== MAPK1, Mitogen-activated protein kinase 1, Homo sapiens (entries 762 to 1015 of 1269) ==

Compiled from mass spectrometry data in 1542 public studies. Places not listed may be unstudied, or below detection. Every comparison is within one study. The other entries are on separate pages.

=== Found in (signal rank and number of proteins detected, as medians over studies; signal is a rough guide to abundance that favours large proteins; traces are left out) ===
- distal colon: #820 of 1600 (1 study)
- thyroid: #910 of 1900 (3 studies, 910 to 970)
- SUIT-2 cells: #990 of 2300 (2 studies, 930 to 1100)
- A549-ACE2 cells (Homo sapiens with Severe acute respiratory syndrome coronavirus 2): #1600 of 5700 (3 studies, 870 to 1700)
- LN-18 cells: #1000 of 2300 (1 study)
- H226 cells: #1200 of 3100 (1 study)
- A549-ACE2 cells: #1600 of 5700 (3 studies, 880 to 1900)
- C-33 A cells: #780 of 1400 (1 study)
- H1792 cells: #1100 of 2900 (1 study)
- terminal ileum: #840 of 1500 (1 study)
- adrenal gland: #1700 of 6300 (3 studies, 900 to 1900)
- right atrial appendage: #1300 of 3900 (1 study)
- tear fluid and conjunctival cells: #710 of 1100 (1 study)
- cardiac microtissue: #1200 of 3300 (1 study)
- Huh7 cells (Homo sapiens with Zika virus): #910 of 1800 (1 study)
- MCF-7 cells: #1500 of 4600 (32 studies, middle half 1100 to 1700)
- myocardium: #1200 of 2800 (1 study)
- MO3.13 cells: #1200 of 3200 (1 study)
- LUHMES cells: #1500 of 4700 (2 studies, 1400 to 1600)
- A549-ACE2 cells (Homo sapiens with Severe acute respiratory syndrome-related coronavirus): #1600 of 5700 (1 study)
- RC-K8 cells: #1900 of 7800 (1 study)
- KM12 cells: #1600 of 5500 (2 studies, 1300 to 1900)
- HFF cells infected with parasites (Toxoplasma gondii with Homo sapiens): #1400 of 4000 (1 study)
- skeletal muscle myotubes: #1300 of 3400 (2 studies, 750 to 1800)
- NCH82 cells: #1100 of 2600 (1 study)
- NUGC cells: #1000 of 2200 (1 study)
- skeletal muscle: #1000 of 2300 (14 studies, middle half 960 to 1200)
- SUIT-2.028 cells: #920 of 1700 (1 study)
- CFPAC-1 cells: #1000 of 2200 (2 studies, 930 to 1100)
- alveolar type 2 epithelial cells: #1100 of 2600 (1 study)
- Expi293F cells: #1300 of 3400 (1 study)
- stem cell-derived islets: #1500 of 4700 (1 study)
- MUTZ-3 cells: #1400 of 4200 (1 study)
- placenta: #900 of 1600 (3 studies, 870 to 1000)
- Huh7 cells (Homo sapiens with Poliovirus): #950 of 1800 (1 study)
- SCC-25 cells: #1300 of 3300 (1 study)
- right ventricle myocardium: #1200 of 2600 (1 study)
- primary hepatocytes: #1700 of 5400 (2 studies, 1500 to 1900)
- Panc 10.05 cells: #1700 of 5500 (1 study)
- SK-BR-3 cells: #1700 of 5600 (3 studies, 740 to 2100)
- embryonic stem cells: #1900 of 7100 (6 studies, 1100 to 2800)
- lymph node perfusate: #890 of 1500 (1 study)
- Caki-1 cells: #1200 of 2800 (2 studies, 1100 to 1300)
- liver spheroids: #1800 of 5900 (1 study)
- duodenum: #800 of 1200 (1 study)
- liver microtissues: #840 of 1300 (1 study)
- tumor-associated macrophages: #1600 of 4700 (2 studies, 370 to 2900)
- heart: #1200 of 2800 (5 studies, 640 to 1800)
- NT2-D1 cells: #1700 of 4800 (1 study)
- MDA-MB-435 cells: #1100 of 2000 (1 study)
- 3D intestinal model (Homo sapiens with Entamoeba histolytica): #840 of 1200 (1 study)
- ChiPS4 cells: #1500 of 3900 (1 study)
- stratum corneum: #1400 of 3500 (1 study)
- IMR-32 cells: #1400 of 3200 (1 study)
- QH cells: #1400 of 3500 (1 study)
- BxPC-3 cells: #1400 of 3300 (3 studies, 880 to 1400)
- PC-3 and PC-3M cells: #1200 of 2600 (1 study)
- HFE cells: #990 of 1700 (1 study)
- differentiated SH-SY5Y cells: #890 of 1300 (1 study)
- HEK293T cells (Homo sapiens with Severe acute respiratory syndrome coronavirus 2): #1800 of 5200 (1 study)
- SK-N-SH cells (Homo sapiens with West Nile virus): #1400 of 3200 (1 study)
- astrocytes (Homo sapiens with Severe acute respiratory syndrome coronavirus 2): #1800 of 5600 (1 study)
- air-liquid interface bronchial epithelial cultures (Homo sapiens with Rhinovirus C): #1100 of 1900 (1 study)
- MKN cells: #1200 of 2200 (1 study)
- bile: #1100 of 2000 (2 studies, 890 to 1400)
- low-grade serous ovarian carcinoma cell lines: #1900 of 5500 (1 study)
- N/TERT-1 keratinocytes: #2100 of 6900 (1 study)
- uterine fluid: #1300 of 2400 (1 study)
- SK-N-SH cells (Homo sapiens with Japanese encephalitis virus): #1500 of 3200 (1 study)
- SK-N-SH cells: #1500 of 3300 (1 study)
- appendix: #1200 of 2000 (1 study)
- bile duct: #1800 of 4600 (1 study)
- BT12 cells: #1300 of 2400 (1 study)
- Huh7 cells (Homo sapiens with Dengue virus): #1200 of 1800 (1 study)
- urine: #1300 of 2300 (1 study)
- metastatic tumor: #1300 of 2100 (1 study)
- H1975 cells: #1500 of 3000 (1 study)
- MDA-MB-231-LM2 cells: #2100 of 5600 (1 study)
- MCF7 and T47D cells: #2400 of 7400 (1 study)
- low-grade serous ovarian cancer cells: #1600 of 3400 (1 study)
- pancreatic stroma: #1300 of 2000 (1 study)
- astrocytes (Homo sapiens with Human immunodeficiency virus 1 with Severe acute respiratory syndrome coronavirus 2): #2200 of 5600 (1 study)
- soleus muscle: #2000 of 4700 (2 studies, 990 to 3000)
- prostate tumor orthograft (Homo sapiens with Mus musculus): #1600 of 3000 (1 study)
- OCI cells: #1600 of 2900 (1 study)
- HFE145 cells: #1500 of 2400 (1 study)
- NCI-H292 cells: #2300 of 6000 (1 study)
- intrahepatic cholangiocarcinoma cell lines: #1600 of 2700 (1 study)
- stem cell-derived cerebral organoids: #2300 of 5600 (1 study)
- hepatocyte spheroids: #1700 of 3200 (3 studies, 1700 to 1900)
- ovarian clear cell carcinoma cells: #2400 of 6100 (1 study)
- amniotic fluid cells: #1600 of 2700 (1 study)
- myospheres: #1600 of 2500 (1 study)
- CuFi-5 cells: #1900 of 3700 (1 study)
- OV231 cells: #2700 of 7200 (1 study)
- UMRC-2 cells: #1600 of 2400 (1 study)
- A1847 cells: #2100 of 4400 (1 study)
- hepatocytes: #2100 of 4100 (7 studies, 1800 to 2800)
- NUGC-4 cells: #1600 of 2300 (1 study)
- CHLA-266 cells: #1700 of 2700 (1 study)
- RPMI-8226 cells: #2600 of 6200 (2 studies, 2400 to 2900)
- embryoid bodies: #2800 of 7200 (1 study)
- AMO-1 cells: #2200 of 3900 (2 studies, 1700 to 2600)
- metastatic pancreatic ductal adenocarcinoma tumor: #2900 of 7000 (1 study)
- H1944 cells: #1800 of 2700 (1 study)
- bone marrow plasma cells: #2500 of 4900 (2 studies, 2300 to 2700)
- MCF7-TR cells: #2100 of 3100 (1 study)
- intracellular in epithelial cells (Pseudomonas aeruginosa with Homo sapiens): #2400 of 4200 (1 study)
- cultured breast cell line: #3100 of 6900 (1 study)
- PEO1 cells: #3000 of 6300 (1 study)
- 3D bone model: #2300 of 3300 (1 study)
- Flp-In T-REx 293 cells: #3700 of 8300 (1 study)
- NBL-S cells: #2700 of 3900 (1 study)
- KMS-34 cells: #3200 of 4700 (1 study)

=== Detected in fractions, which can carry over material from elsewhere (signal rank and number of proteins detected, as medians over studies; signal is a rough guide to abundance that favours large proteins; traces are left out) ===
- IMR-90 cells, soluble fraction: #180 of 7100 (1 study)
- spinal cord, synaptoneurosomes: #210 of 5500 (1 study)
- frontal cortex, aggregate-depleted supernatant: #120 of 1500 (1 study)
- foreskin fibroblasts, cytoplasm: #240 of 5900 (1 study)
- angular gyrus, Sarkosyl-soluble fraction: #210 of 4000 (1 study)
- iPSC-derived motor neurons, synaptosomes: #190 of 3300 (1 study)
- MHCC97L cells, extracellular vesicles: #140 of 1500 (1 study)
- frontal cortex, high-speed pellet: #120 of 1100 (1 study)
- brain, total lysate: #120 of 1100 (1 study)
- MHCCLM3 cells, extracellular vesicles: #150 of 1500 (1 study)
- MIHA cells, extracellular vesicles: #180 of 1800 (1 study)
- Brodmann area 39 cortex, sarkosyl-insoluble fraction: #160 of 1200 (1 study)
- retina, extracellular vesicles: #170 of 1300 (1 study)
- Expi293F cells, extracellular vesicles: #260 of 2900 (1 study)
- neutrophils, cytosol: #200 of 1500 (1 study)
- HUVEC, culture medium: #290 of 3100 (1 study)
- brain, extracellular vesicles: #270 of 2400 (2 studies)
- prefrontal cortex, large extracellular vesicles: #190 of 1100 (1 study)
- cerebral cortex, microvessels: #480 of 6100 (1 study)
- cerebral cortex, synaptoneurosomes: #450 of 5400 (1 study)
- K562 cells, extracellular vesicles: #260 of 1700 (2 studies, 220 to 310)
- fibroblasts, cytosol: #500 of 6100 (1 study)
- fetal cortex cerebroids, insoluble extracellular matrix fraction: #320 of 2500 (1 study)
- fibroblasts, cytosol (Homo sapiens with Murine respirovirus): #500 of 5900 (1 study)
- MIA PaCa-2 cells, soluble fraction: #300 of 2000 (1 study)
- HPDE cells, culture medium: #300 of 2000 (1 study)
- fetal cortex cerebroids, cellular CHAPS-soluble fraction: #360 of 2700 (1 study)
- substantia nigra pars compacta, neuromelanin granules: #240 of 1200 (1 study)
- BxPC-3 cells, extracellular vesicles: #430 of 3600 (2 studies, 120 to 740)
- HCT116 cells, cytoplasm: #370 of 2700 (1 study)
- U2OS cells, nucleus: #400 of 3100 (1 study)
- K562 cells, NP-40-soluble fraction: #550 of 5400 (1 study)
- WI-26 fibroblasts, culture medium: #330 of 2000 (1 study)
- LNCaP cells, extracellular vesicles: #470 of 3800 (1 study)
- substantia nigra, neuromelanin granules: #330 of 1800 (1 study)
- virions (Human betaherpesvirus 5 with Homo sapiens): #420 of 2800 (1 study)
- skin, cellular extract: #310 of 1500 (1 study)
- iPSC-derived astrocytes, culture medium: #460 of 3100 (1 study)
- vascular smooth muscle cells, extracellular vesicles: #520 of 3900 (1 study)
- seminal plasma, extracellular vesicles: #400 of 2200 (1 study)
- brain, extracellular matrix: #310 of 1200 (1 study)
- LAPC-4 cells, extracellular vesicles: #660 of 5600 (1 study)
- brain microvascular endothelial cells, extracellular vesicles: #360 of 1500 (1 study)
- MDA-MB-231 cells, cytosol: #600 of 4200 (1 study)
- white matter, extracellular vesicles: #560 of 3500 (1 study)
- engineered vascular tissue, soluble extract: #860 of 8100 (1 study)
- brain white matter, myelin: #660 of 4600 (1 study)
- HEK293F cells, cytosol: #530 of 2900 (1 study)
- glioblastoma cells, culture medium: #480 of 2300 (2 studies, 420 to 540)
- retina, lysis buffer extract: #670 of 4400 (1 study)
- iPSC-derived astrocytes, extracellular vesicles: #620 of 3600 (1 study)
- engineered vascular tissue, ECM-enriched extract (guanidine): #910 of 7800 (1 study)
- aorta, anion exchange late peak: #420 of 1700 (1 study)
- HEK293 cells, cytosol: #620 of 3500 (1 study)
- urine, extracellular vesicles: #500 of 2200 (2 studies, 250 to 750)
- virions (Zaire ebolavirus with Homo sapiens): #620 of 3300 (1 study)
- brain microvascular endothelial cells, culture medium: #440 of 1700 (1 study)
- retina, RIPA buffer extract: #730 of 4600 (1 study)
- AC16 cells, extracellular vesicles: #490 of 2000 (1 study)
- fibroblasts, culture medium: #460 of 1700 (1 study)
- HUVEC, extracellular matrix deposit: #450 of 1700 (1 study)
- HNSCC cell lines, culture medium: #610 of 3000 (1 study)
- HS-5 cells, culture medium: #490 of 1900 (1 study)
- hippocampus, lysis buffer extract: #750 of 4300 (1 study)
- iPSC-derived cardiac fibroblast matrix, decellularized extracellular matrix: #870 of 5700 (1 study)
- kidney organoids, extracellular matrix: #680 of 3500 (1 study)
- BEAS-2B cells, cytoplasm: #720 of 3800 (1 study)
- MDA-MB-231 cells, sheddome supernatant: #530 of 2100 (1 study)
- U937 cells, culture medium: #530 of 2100 (1 study)
- RKO cells, culture medium: #550 of 2200 (1 study)
- PANC-1 cells, extracellular vesicles: #590 of 2500 (1 study)
- aorta, whole extract: #520 of 2000 (1 study)
- MOLM-14 cells, extracellular vesicles: #630 of 2800 (1 study)
- lung, soluble fraction: #570 of 2300 (1 study)
- iPSC-derived astrocytes, extracellular vesicles (Homo sapiens with JC polyomavirus): #720 of 3600 (1 study)
- PNT2 cells, membranes: #670 of 3000 (1 study)
- Jurkat cells, extracellular vesicles: #790 of 4100 (2 studies, 760 to 810)
- apoptotic bodies, extracellular vesicles: #580 of 2200 (1 study)
- hippocampus, RIPA buffer extract: #790 of 4200 (1 study)
- umbilical vein endothelial cells, mitochondria (Homo sapiens with Acinetobacter baumannii): #630 of 2600 (1 study)
- iPSC-derived cortical neurons, insoluble fraction: #710 of 3200 (1 study)
- MDA-MB-231 cells, culture medium: #610 of 2300 (2 studies, 570 to 650)
- MDA-MB-231 cells, membranes: #840 of 4300 (1 study)
- K562 cells, lysosomal insoluble fraction: #770 of 3600 (1 study)
- mesenchymal stromal cells, extracellular vesicles: #600 of 2200 (1 study)
- HBEC34-KT cells, culture medium: #920 of 5000 (1 study)
- breast adipose tissue, extracellular vesicles: #620 of 2300 (1 study)
- dental pulp stem cells, culture medium: #620 of 2300 (1 study)
- HEK293 cells, soluble fraction: #870 of 4300 (1 study)
- brain, sarkosyl-insoluble fraction: #660 of 2500 (1 study)
- SW480 cells, culture medium: #960 of 5100 (1 study)
- trophectoderm stem cells, extracellular vesicles: #640 of 2300 (1 study)
- pancreatic stellate cells, culture medium: #620 of 2100 (1 study)
- KE-37 cells, centrosomes: #740 of 3000 (1 study)
- MIA PaCa-2 cells, membranes: #660 of 2300 (1 study)
- HEK293 cells, culture medium: #700 of 2500 (1 study)
- colorectal cancer organoids, culture medium: #850 of 3700 (1 study)
- MIA PaCa-2 cells, culture medium: #720 of 2600 (1 study)
- KM12L4a cells, culture medium: #740 of 2700 (1 study)
- HEK293 cells, nucleoplasm: #910 of 4000 (1 study)
- BEAS-2B cells, nucleus: #860 of 3600 (1 study)
- kidney organoids, cellular fraction: #930 of 4100 (1 study)
- amniotic fluid, extracellular vesicles: #930 of 4100 (2 studies, 880 to 980)
- myotubes, culture medium: #730 of 2500 (1 study)
- MDA-MB-231 cells, nucleus: #1000 of 4600 (1 study)
- MCF7 cells, extracellular vesicles: #770 of 2600 (1 study)
- nasal epithelial cells, mucus: #950 of 4000 (1 study)
- LS1034 cells, culture medium: #1200 of 5700 (1 study)
- bronchial epithelial cells, mucus: #970 of 4000 (1 study)
- naive pluripotent stem cells, chromatin: #1200 of 5600 (1 study)
- HEK293F cells, cytoplasm: #1200 of 5700 (1 study)
- neuroblastoma xenograft, plasma membrane: #1100 of 4400 (1 study)
- fibroblasts, mitochondria-enriched membranes: #900 of 3100 (1 study)
- 16HBE14o- cells, microvesicles: #1000 of 3800 (1 study)
- pancreatic ductal adenocarcinoma cells, secretome: #920 of 3100 (1 study)
- HEK293T cells, REEP5-positive ER membrane vesicles: #1000 of 3700 (1 study)
- NGP cells, plasma membrane: #1300 of 5500 (1 study)
- RPE1 cells, chromatin: #1200 of 4600 (1 study)
- angular gyrus, sarkosyl-insoluble fraction: #1600 of 7500 (1 study)
- cancer-associated fibroblasts, culture medium: #1200 of 4100 (1 study)
- pancreatic cancer cell lines, culture medium: #1200 of 4100 (1 study)
- BLaER1 cells, chromatin: #1300 of 4800 (1 study)
- NB-EBC1 cells, plasma membrane: #1400 of 5000 (1 study)
- Huh7 cells, cytoplasm: #1500 of 5700 (1 study)
- fibroblasts, organelles (Homo sapiens with Murine respirovirus): #1700 of 6700 (1 study)
- HEK293T cells, microsomes: #1600 of 5600 (1 study)
- fibroblasts, organelles: #1800 of 6700 (1 study)

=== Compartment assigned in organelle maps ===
- cytosol: HFFF2 cells, HEK293 cells, SGBS adipocytes, SGBS preadipocytes, THP-1 cells, iNeurons, iPSC-CMs, A549 cells
- cytoplasm: MRC-5 cells, fibroblasts, liver

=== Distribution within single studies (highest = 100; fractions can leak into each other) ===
- HCC1954 cells 100, HCC70 cells 83, HCC1569 cells 77, SK-BR-3 cells 76, down to MCF7 cells 53
- HCC38 cells 100, HCC1143 cells 78, HCC1419 cells 69, BT-20 cells 59, down to MCF7 cells 42
- neural progenitor cells 100, cortical neurons 77, induced pluripotent stem cells 30
- liver sinusoidal endothelial cells 100, Kupffer cells 83, hepatic stellate cells 75, hepatocytes 8
- foreskin fibroblasts 100, embryoid bodies 54, induced pluripotent stem cells 43
- RKO cells 100, HT-29 cells 63, induced pluripotent stem cells 56
- foreskin fibroblasts 100, embryoid bodies 67, embryonic stem cells 52
- foreskin fibroblasts 100, embryoid bodies 64, embryonic stem cells 56
- SKM-1 cells 100, OCI-AML3 cells 89, OCI-AML5 cells 80, MM1 cells 78, down to ME-1 cells 46
- G-361 cells 100, SK-MEL-3 cells 86, SK-MEL-1 cells 74, SH-4 cells 63, down to A375 cells 46
- TALL-104 cells 100, CCRF-HSB-2 cells 70, SEM cells 58, COG-LL-332h cells 58, down to RCH-ACV cells 41